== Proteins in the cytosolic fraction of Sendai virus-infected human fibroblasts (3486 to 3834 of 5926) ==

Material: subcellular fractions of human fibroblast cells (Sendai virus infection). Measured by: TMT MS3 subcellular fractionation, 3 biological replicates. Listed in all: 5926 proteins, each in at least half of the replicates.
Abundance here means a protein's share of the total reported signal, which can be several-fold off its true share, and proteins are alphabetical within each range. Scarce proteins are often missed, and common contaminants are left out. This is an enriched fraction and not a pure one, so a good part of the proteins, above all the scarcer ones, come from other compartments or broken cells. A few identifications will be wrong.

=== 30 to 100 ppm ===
AATF | usual location: nucleus and nucleolus
ABCC4 | usual location: basolateral cell membrane and apical cell membrane
ABHD10 | usual location: mitochondrion
ABL2 | usual location: cytoplasm and cytoskeleton
ACAA1 | usual location: peroxisome
ACAD11 | usual location: peroxisome and mitochondrion
ACBD5 | usual location: peroxisome
ACYP2
ADAMTSL1 | usual location: secreted and extracellular space
AGO4 | usual location: cytoplasm and p-body
AGRN | usual location: secreted and extracellular space
AIFM2 | usual location: lipid droplet and cell membrane
ALDH1B1 | usual location: mitochondrion
ALDH4A1 | usual location: mitochondrion
ALDH6A1 | usual location: mitochondrion
ALKBH6 | usual location: cytoplasm and nucleus
ALS2
ANAPC4 | usual location: nucleus
APBB2 | usual location: endoplasmic reticulum and Golgi
ARB2A | usual location: nucleus and cytoplasm
ARHGAP23
ARL2BP | usual location: cytoplasm and mitochondrion
ATAD1 | usual location: mitochondrion and peroxisome
ATF7IP | usual location: nucleus
ATG13 | usual location: cytoplasm and cytosol
ATL1 | usual location: endoplasmic reticulum and Golgi
ATL2 | usual location: endoplasmic reticulum
ATP6V0D1 | usual location: membrane and lysosome
ATP6V1F | usual location: cytoplasmic vesicle and secretory vesicle
ATP6V1G1 | usual location: apical cell membrane
ATR | usual location: nucleus and chromosome
ATXN3 | usual location: nucleus and lysosome
AURKA | usual location: cytoplasm and cytoskeleton
BCAT2 | usual location: mitochondrion
BCL2L2 | usual location: mitochondrion
BGN | usual location: secreted and extracellular space
BLOC1S1 | usual location: mitochondrion and cytoplasm
BLOC1S3 | usual location: cytoplasm
BTBD2 | usual location: cytoplasm
CCDC12
CCDC92 | usual location: cytoplasm and cytoskeleton
CCNA2 | usual location: nucleus and cytoplasm
CCZ1B | usual location: lysosome
CD55 | usual location: cell membrane and secreted
CDC25C | usual location: nucleus
CDKAL1 | usual location: endoplasmic reticulum
CEP128 | usual location: cytoplasm and cytoskeleton
CFAP20 | usual location: nucleus and cytoplasm
CGAS | usual location: nucleus and chromosome
CHAF1B | usual location: nucleus and cytoplasm
CIC | usual location: nucleus
CNOT4 | usual location: cytoplasm and nucleus
CNTNAP1 | usual location: membrane and cell junction
COMMD6 | usual location: nucleus and cytoplasm
COPS7B | usual location: cytoplasm and nucleus
COX5A | usual location: mitochondrion
CPSF3 | usual location: nucleus
CRAT | usual location: endoplasmic reticulum and peroxisome
CRNKL1 | usual location: nucleus
CSTF1 | usual location: nucleus
CUEDC1
CWC15 | usual location: nucleus
CWF19L2
CYP51A1 | usual location: endoplasmic reticulum and microsome membrane
CYTH3 | usual location: cytoplasm and cytosol
DAPK3 | usual location: nucleus and pml body
DBT | usual location: mitochondrion
DDA1
DDHD2 | usual location: cytoplasm and cytosol
DDX10 | usual location: cytoplasm and nucleus
DMD | usual location: cell membrane and sarcolemma
DMXL1
DPH2
DPP4 | usual location: secreted and cell membrane
DSE | usual location: endoplasmic reticulum and Golgi
DTWD1 | usual location: nucleus
DYNC2I2 | usual location: cytoplasm and cytoskeleton
ECH1 | usual location: mitochondrion and peroxisome
EDF1 | usual location: cytoplasm and nucleus
EDRF1 | usual location: nucleus
EFHD1 | usual location: mitochondrion
EFR3A | usual location: cell membrane and cytoplasm
EFS
ELOA | usual location: nucleus
ENDOD1 | usual location: secreted
ENOSF1 | usual location: mitochondrion
ERCC3 | usual location: nucleus
ERGIC3 | usual location: endoplasmic reticulum and Golgi
ESS2 | usual location: nucleus
ETFDH | usual location: mitochondrion
ETNK1 | usual location: cytoplasm
ETS1 | usual location: nucleus and cytoplasm
EXOC6 | usual location: cytoplasm and perinuclear region
EXOSC1 | usual location: nucleus and nucleolus
EXOSC6 | usual location: cytoplasm and nucleus
EXTL3 | usual location: endoplasmic reticulum and Golgi
FAF2 | usual location: cytoplasm and lipid droplet
FAIM | usual location: cytoplasm
FAM120C
FAM177A1
FAM83G | usual location: cytoplasm and cytosol
FBXO7 | usual location: cytoplasm and nucleus
FECH | usual location: mitochondrion
FIBP | usual location: nucleus and endomembrane system
FMR1 | usual location: cytoplasm and cytoplasmic ribonucleoprotein granule
FSD1 | usual location: cytoplasm and cytoskeleton
GABARAPL2 | usual location: cytoplasmic vesicle and autophagosome
GALNT5 | usual location: Golgi
GALNT7 | usual location: Golgi
GFM2 | usual location: mitochondrion
GK | usual location: mitochondrion and nucleus
GLA | usual location: lysosome
GLE1 | usual location: nucleus and cytoplasm
GMNN | usual location: cytoplasm and nucleus
GOLM2 | usual location: membrane
GPATCH2 | usual location: nucleus and nucleolus
GPD1L | usual location: cytoplasm
GPRIN1 | usual location: cell membrane and cell projection
GPSM2 | usual location: cytoplasm and cell cortex
GRAMD1B | usual location: endoplasmic reticulum and cell membrane
GTF3C3 | usual location: nucleus
GTF3C6 | usual location: nucleus
GTPBP2
HACE1 | usual location: Golgi and cytoplasm
HACL1 | usual location: peroxisome
HARS2 | usual location: mitochondrion
HCFC2 | usual location: cytoplasm and nucleus
HDAC6 | usual location: cytoplasm and cytoskeleton
HELZ | usual location: nucleus
HEXIM1 | usual location: nucleus and cytoplasm
HIBCH | usual location: mitochondrion
HIVEP2 | usual location: nucleus
HSPA13 | usual location: microsome and endoplasmic reticulum
IBTK | usual location: cytoplasm and membrane
IFRD1
IFT56 | usual location: cell projection and cilium
INTS13 | usual location: nucleus and cytoplasm
INTS3 | usual location: nucleus and cytoplasm
IRAK2
JAG1 | usual location: membrane and cell membrane
KBTBD2
KCTD21
KIFC3 | usual location: cell junction and adherens junction
LAMTOR5 | usual location: lysosome and cytoplasm
LARP1B
LARS2 | usual location: mitochondrion
LAS1L | usual location: nucleus and nucleolus
LGMN | usual location: lysosome
LIMS2 | usual location: nucleus and cell junction
LMBRD2 | usual location: cell membrane
LOXL3 | usual location: secreted and extracellular space
LRCH1 | usual location: cytoplasm
LRRC41
LSM6 | usual location: cytoplasm and nucleus
LYST | usual location: cytoplasm
MAGED4
MAP4K3
MAST4 | usual location: cytoplasm
MCCC1 | usual location: mitochondrion
MCRIP1 | usual location: nucleus and cytoplasm
MCU | usual location: mitochondrion
MED12 | usual location: nucleus
MED15 | usual location: cytoplasm and nucleus
MED8 | usual location: nucleus
MESD | usual location: endoplasmic reticulum
MGA | usual location: nucleus
MIA2 | usual location: endoplasmic reticulum
MICALL2 | usual location: cell membrane and cell junction
MKNK1 | usual location: cytoplasm and nucleus
MLLT1 | usual location: nucleus
MMADHC | usual location: cytoplasm and mitochondrion
MORF4L2 | usual location: nucleus
MRPL11 | usual location: mitochondrion
MRPL22 | usual location: mitochondrion
MRPL37 | usual location: mitochondrion
MRPS18A | usual location: mitochondrion
MTMR14 | usual location: cytoplasm
MTMR3 | usual location: cytoplasm and cytosol
MTPAP | usual location: cytoplasm and mitochondrion
MXRA8 | usual location: cell membrane and cell junction
NAA40 | usual location: cytoplasm and nucleus
NARS2 | usual location: mitochondrion
NCLN | usual location: endoplasmic reticulum
NDUFS2 | usual location: mitochondrion
NDUFS3 | usual location: mitochondrion
NEK4 | usual location: cell projection and cilium
NFIC | usual location: nucleus
NFS1 | usual location: mitochondrion and cytoplasm
NFX1 | usual location: nucleus
NFXL1 | usual location: membrane
NHERF2 | usual location: endomembrane system and nucleus
NID2 | usual location: secreted and extracellular space
NOA1 | usual location: mitochondrion
NOC4L | usual location: nucleus and nucleolus
NOL6 | usual location: nucleus and nucleolus
NOP14 | usual location: nucleus and nucleolus
NRBF2 | usual location: nucleus and cytoplasm
NSRP1 | usual location: nucleus
NSUN5 | usual location: nucleus and nucleolus
NSUN6 | usual location: cytoplasm
NUDT4 | usual location: cytoplasm
NUMB | usual location: cell membrane and endosome membrane
NUP58 | usual location: nucleus and nuclear pore complex
P3H4 | usual location: endoplasmic reticulum
PAK1IP1 | usual location: nucleus and nucleolus
PCIF1 | usual location: nucleus
PDRG1 | usual location: cytoplasm
PFKFB3
PGRMC2 | usual location: membrane and nucleus
PHAF1 | usual location: cytoplasm and preautophagosomal structure
PHF5A | usual location: nucleus
PIGT | usual location: endoplasmic reticulum
PIK3CB | usual location: cytoplasm and nucleus
PLEKHA5 | usual location: cytoplasm
PNKP | usual location: nucleus and chromosome
POGLUT1 | usual location: endoplasmic reticulum
POLB | usual location: nucleus and cytoplasm
POLR1B | usual location: nucleus and nucleolus
POLR2G | usual location: nucleus
POLR2I | usual location: nucleus and nucleolus
POLRMT | usual location: mitochondrion
PPIC | usual location: cytoplasm
PPP1R14B | usual location: cytoplasm
PPP2CA | usual location: cytoplasm and nucleus
PPT1 | usual location: lysosome and secreted
PRCC | usual location: nucleus
PRKD3 | usual location: cytoplasm and membrane
PRKRA | usual location: cytoplasm and perinuclear region
PRPF39 | usual location: nucleus
PTP4A1 | usual location: cell membrane and early endosome
PTPRK | usual location: cell junction and adherens junction
PTX3 | usual location: secreted
PYCARD | usual location: cytoplasm and inflammasome
PYCR2 | usual location: cytoplasm and mitochondrion
QSOX2 | usual location: membrane and secreted
RAB11FIP1 | usual location: recycling endosome and cytoplasmic vesicle
RAB13 | usual location: cell membrane and cytoplasmic vesicle membrane
RAB21 | usual location: endoplasmic reticulum and Golgi
RAB2A | usual location: endoplasmic reticulum and melanosome
RAB4A | usual location: membrane and cytoplasm
RAB5A | usual location: cell membrane and early endosome membrane
RAB8B | usual location: cell membrane and cytoplasmic vesicle
RAB9A | usual location: cell membrane and endoplasmic reticulum
RAI1 | usual location: cytoplasm and nucleus
RALGAPA1 | usual location: cytoplasm and nucleus
RBFOX2 | usual location: nucleus and cytoplasm
RBL1 | usual location: nucleus
RBSN | usual location: cell membrane and early endosome membrane
RCOR1 | usual location: nucleus
RFLNB | usual location: cytoplasm and cytoskeleton
RGPD5 | usual location: cytoplasm
RHOG | usual location: cell membrane
RHOT2 | usual location: mitochondrion
RIC8B | usual location: cytoplasm and cell cortex
RNASEL | usual location: cytoplasm and mitochondrion
RNF126 | usual location: cytoplasm and nucleus
RNGTT | usual location: nucleus
RPAP1 | usual location: nucleus
RPAP2 | usual location: cytoplasm and nucleus
RPL38 | usual location: cytoplasm
RPP30 | usual location: nucleus and nucleolus
RRP8 | usual location: nucleus and nucleolus
RRP9 | usual location: nucleus and nucleolus
SBF2 | usual location: cytoplasm and perinuclear region
SCFD2
SDAD1 | usual location: nucleus and nucleolus
SEC61A1 | usual location: endoplasmic reticulum
SEL1L | usual location: endoplasmic reticulum
SELENOM | usual location: cytoplasm and perinuclear region
SENP6 | usual location: nucleus
SF3B4 | usual location: nucleus
SGSH | usual location: lysosome
SHFL | usual location: cytoplasm and nucleus
SIL1 | usual location: endoplasmic reticulum
SIX4 | usual location: nucleus and cytoplasm
SLBP | usual location: cytoplasm and nucleus
SLC12A4 | usual location: cell membrane
SLC16A3 | usual location: cell membrane and basolateral cell membrane
SLC38A10 | usual location: membrane
SLC9A1 | usual location: cell membrane and basolateral cell membrane
SLU7 | usual location: nucleus and cytoplasm
SMARCAL1 | usual location: nucleus
SNF8 | usual location: cytoplasm and endosome membrane
SNX8 | usual location: early endosome membrane
SPAST | usual location: membrane and endoplasmic reticulum
SPATS2 | usual location: cytoplasm
SPIN1 | usual location: nucleus and nucleolus
SRC | usual location: cell membrane and mitochondrion
SRSF3 | usual location: nucleus and cytoplasm
SSBP1 | usual location: mitochondrion
SSR1 | usual location: endoplasmic reticulum
SSU72 | usual location: nucleus and cytoplasm
STARD7 | usual location: mitochondrion
STK25 | usual location: cytoplasm and Golgi
SUCLG1 | usual location: mitochondrion
TAF6 | usual location: nucleus
TAOK2 | usual location: cytoplasmic vesicle membrane and cytoplasm
TBC1D24 | usual location: cell membrane and cytoplasm
TCAF2 | usual location: cell membrane
TCF20 | usual location: nucleus
TDRD3 | usual location: cytoplasm and nucleus
TGFB1 | usual location: secreted and extracellular space
THSD4 | usual location: secreted and extracellular space
THYN1 | usual location: nucleus
TIMP2 | usual location: secreted
TMEM87B | usual location: Golgi
TNFRSF11B | usual location: secreted
TOPBP1 | usual location: nucleus and chromosome
TPD52L1
TRAF3IP1 | usual location: cytoplasm and cytoskeleton
TRAPPC13
TRIM4 | usual location: cytoplasm
TRIT1 | usual location: mitochondrion and cytoplasm
TRMT13
TRO
TSC22D1 | usual location: cytoplasm and nucleus
TSPYL5
TSR3 | usual location: cytoplasm
TUBG1 | usual location: cytoplasm and cytoskeleton
TUBGCP5 | usual location: cytoplasm and cytoskeleton
TUFT1 | usual location: secreted
TUT1 | usual location: nucleus and nucleolus
UBAC1 | usual location: cytoplasm
UBE2D1 | usual location: cytoplasm
UCKL1 | usual location: cytoplasm and nucleus
UNC119 | usual location: cytoplasm and cytoskeleton
UQCRFS1P1 | usual location: membrane
USP40
UTP25 | usual location: nucleus and nucleolus
VPS28 | usual location: cell membrane and late endosome membrane
VPS37C | usual location: late endosome membrane
VPS52 | usual location: Golgi and endosome membrane
WDFY3 | usual location: nucleus and cytoplasm
WDR13 | usual location: nucleus
WDR19 | usual location: cell projection and cilium
WDR37 | usual location: cytoplasm and nucleus
WDR81 | usual location: early endosome membrane and late endosome membrane
WIPF2 | usual location: cytoplasm and cytoskeleton
WIPI1 | usual location: Golgi and endosome
WNT5B | usual location: secreted and extracellular space
WWP1 | usual location: cytoplasm and cell membrane
XPC | usual location: nucleus and chromosome
YJU2 | usual location: nucleus
YME1L1 | usual location: mitochondrion
ZFAND5 | usual location: cytoplasm
ZMYM2 | usual location: nucleus
ZNF277 | usual location: nucleus
ZNF318 | usual location: nucleus
ZNHIT2